Title: PA5314, (S)-ureidoglycine aminohydrolase cupin domain-containing protein, Pseudomonas aeruginosa

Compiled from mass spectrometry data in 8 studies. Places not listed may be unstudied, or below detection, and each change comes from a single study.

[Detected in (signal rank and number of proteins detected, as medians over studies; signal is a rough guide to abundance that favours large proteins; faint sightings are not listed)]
- cultured cells | #880 of 3400 (5 studies, 570 to 2100)
- cultured cells (Pseudomonas aeruginosa with Pseudomonas phage phiKZ) | #2300 of 3300 (1 study)

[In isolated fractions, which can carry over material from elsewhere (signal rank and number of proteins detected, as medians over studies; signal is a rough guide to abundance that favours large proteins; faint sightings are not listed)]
- cultured cells, soluble fraction | #560 of 2200 (1 study)

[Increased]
- Pseudomonas aeruginosa clinical isolate LESB58 grown in cation-adjusted Mueller-Hinton broth | hydrogen peroxide (2 h) vs untreated 2 h control | 7.9× (n=4)
- Pseudomonas aeruginosa PAO1 cells | 10 µM D3 vs DMSO | 1.8× (n=4)